Title: 4-Methyl-2-oxopentanoic acid

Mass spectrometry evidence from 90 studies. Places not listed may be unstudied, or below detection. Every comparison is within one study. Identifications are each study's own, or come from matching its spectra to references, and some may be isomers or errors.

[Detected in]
• blood plasma (Homo sapiens) [17 studies]
• blood serum (Homo sapiens) [8 studies]
• blood plasma (Mus musculus) [8 studies]
• blood serum (Mus musculus) [7 studies]
• feces (Homo sapiens) [3 studies]
• cecal contents (Mus musculus) [3 studies]
• blood (Homo sapiens) [2 studies]
• urine (Homo sapiens) [2 studies]
• feces (Mus musculus) [2 studies]
• cecum (Mus musculus) [2 studies]
• liver (Mus musculus) [2 studies]
• colon contents (Mus musculus) [2 studies]
• hippocampus (Rattus norvegicus) [2 studies]
• blood plasma (Rattus norvegicus) [2 studies]
• eggs (Aedes albopictus) [1 study]
• skeletal muscle (Bos taurus) [1 study]
• cultured cells (Candida albicans) [1 study]
• MDCK cells (Canis lupus familiaris) [1 study]
• pancreas (Homo sapiens) [1 study]
• scalp (Homo sapiens) [1 study]
• AML cell lines (Homo sapiens) [1 study]
• pluripotent stem cells (Homo sapiens) [1 study]
• induced neurons (Homo sapiens) [1 study]
• prostate (Homo sapiens) [1 study]
• blood serum (Homo sapiens with Plasmodium falciparum) [1 study]
• liver (Homo sapiens) [1 study]
• fallopian tube epithelial cells (Homo sapiens) [1 study]
• red blood cells (Homo sapiens) [1 study]
• cerebrospinal fluid (Homo sapiens) [1 study]
• pulmonary artery smooth muscle cells (Homo sapiens) [1 study]
• clear cell renal cell carcinoma (Homo sapiens) [1 study]
• kidney (Homo sapiens) [1 study]
• CD8 T cells (Mus musculus) [1 study]
• induced pluripotent stem cells (Mus musculus) [1 study]
• embryonic stem cells (Mus musculus) [1 study]
• feces (Mus musculus with Clostridia) [1 study]
• feces (Mus musculus with Escherichia coli) [1 study]
• NIH-3T3 cells (Mus musculus) [1 study]
• placenta (Mus musculus) [1 study]
• cecal contents (Mus musculus with Clostridioides difficile) [1 study]
• lung (Mus musculus) [1 study]
• blood (Mus musculus) [1 study]
• blood plasma (Mus musculus with Plasmodium chabaudi) [1 study]
• brown adipose tissue (Mus musculus) [1 study]
• cecum (Mus musculus with Escherichia coli) [1 study]
• cecum (Mus musculus with microbial community) [1 study]
• Fh1fl/fl cells (Mus musculus) [1 study]
• Fh1-/- cells (Mus musculus) [1 study]
• kidney epithelial cells (Mus musculus) [1 study]
• macrophages (Mus musculus) [1 study]
• heart (Mus musculus) [1 study]
• cultured kidney cells (Mus musculus) [1 study]
• colon mucosa (Mus musculus) [1 study]
• proximal small intestine contents (Mus musculus) [1 study]
• mid small intestine contents (Mus musculus) [1 study]
• distal small intestine contents (Mus musculus) [1 study]
• Pfa1 cells (Mus musculus) [1 study]
• 3T3-L1 cells (Mus musculus) [1 study]
• small cell lung cancer cells (Mus musculus) [1 study]
• rumen fluid (Ovis aries) [1 study]
• fruit (Phoenix dactylifera) [1 study]
• amniotic fluid (Rattus norvegicus) [1 study]
• gastrocnemius muscle (Rattus norvegicus) [1 study]
• lung (Rattus norvegicus) [1 study]
• liver (Rattus norvegicus) [1 study]
• brown adipose tissue (Rattus norvegicus) [1 study]
• white adipose tissue (Rattus norvegicus) [1 study]
• kidney (Rattus norvegicus) [1 study]
• heart (Rattus norvegicus) [1 study]
• cerebral cortex (Rattus norvegicus) [1 study]
• right atrium (Rattus norvegicus) [1 study]
• blood plasma (Tamiasciurus hudsonicus) [1 study]
• flag leaf (Triticum aestivum) [1 study]
• endosperm (Zea mays) [1 study]
• small intestine contents (microbial community with Mus musculus) [1 study]
• feces (microbial community with Homo sapiens) [1 study]

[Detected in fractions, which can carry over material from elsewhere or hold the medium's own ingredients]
• oral keratinocytes, culture medium (Homo sapiens) [1 study]

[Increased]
• mouse 3T3-L1 cells; day 7 of differentiation vs day 0, control siRNA: 2.6× (n=3)
• mouse 3T3-L1 cells; dimethyl-α-KG vs none, Idh3b siRNA, day 7 of differentiation: 4× (n=3)
• blood plasma of adult male C57BL/10 wild-type and mdx mice; mdx vs wild type, both after scruff stress: 2.2× (n=8)
• blood plasma of adult male C57BL/10 wild-type and mdx mice; scruff stress vs no stress in mdx: 2.7× (n=8)
• serum of children; Plasmodium falciparum malaria vs before infection: 1.5× (n=99)
• serum of patients tested for SARS-CoV-2; mild COVID-19 vs SARS-CoV-2 negative: 1.6× (n=17)
• cecal content of cefoperazone-treated adult C57BL/6 mice; 24 h after C. difficile challenge vs before challenge: 5.6× (n=7)
• cecal content of cefoperazone-treated adult C57BL/6 mice; 30 h after C. difficile challenge vs before challenge: 6.3× (n=7)
• cecal contents of BALB/c mice colonized with a 14-member synthetic human gut microbiota vs cecal contents of germ-free BALB/c mice; 14SM colonization vs germ-free, both on fiber-free diet: 1.7× (n=4)
• mouse Ift88-null kidney cells; Ift88 knockout vs Ift88 rescue: 2.8× (n=6)
• stool of people with primary Clostridioides difficile infection; week 2 vs week 1 after diagnosis: 2.6× (n=46)
• stool of people with primary Clostridioides difficile infection; week 4 vs week 1 after diagnosis: 2.5× (n=36)
• heart of symptomatic mice; CHCHD10 S59L/+ knock-in vs wild type: 2.3× (n=12)
• primary human pulmonary artery smooth muscle cells; branched chain alpha-ketoacids (8 h) vs control: 3.6× (n=6)
• primary human pulmonary artery smooth muscle cells grown in culture; idiopathic pulmonary arterial hypertension vs control: 1.6× (n=5)
• lower small intestine contents of adult C57BL/6 mice; streptomycin treatment vs untreated: 2.7× (n=4)

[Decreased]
• mouse 3T3-L1 cells; Idh3b siRNA vs control siRNA, day 7 of differentiation: 13× (n=3)
• luminal contents of the cecum of C57BL/6 mice; amoxicillin vs vehicle: 10× (n=6)
• cecal contents of BALB/c mice colonized with a 14-member synthetic human gut microbiota; fiber-rich vs fiber-free diet, both colonized with 14SM: quantified only in 14SM fiber-free (n=4)
• brain cortex of rats; post-stroke depression model vs sham operation: 1.5× (n=6)
• luminal contents of the colon of C57BL/6 mice; amoxicillin vs vehicle: 7.8× (n=5)
• luminal contents of the distal small intestine of C57BL/6 mice; amoxicillin vs vehicle: 2× (n=6)
• feces of germ-free C57BL/6 mice; Clostridia consortium colonization vs germ-free: 4.4× (n=4)
• feces of germ-free C57BL/6 mice; Escherichia coli colonization vs germ-free: 7.7× (n=3)
• human adjacent normal kidney tissue from patients with clear cell renal cell carcinoma; warm ischaemia (10-60 min) after resection vs intraoperative in vivo sampling: 7.4× (n=5)
• Fh1 floxed mouse kidney epithelial cells expressing Cas9; Fh1 knockout vs Fh1 floxed, both with Cas9 only: 1.9× (n=3)
• luminal contents of the mid small intestine of C57BL/6 mice; amoxicillin vs vehicle: 2.6× (n=6)
• cooked pectoralis profundus muscle of Black Angus cattle; pasture-finished vs grain-finished: 1.8× (n=18)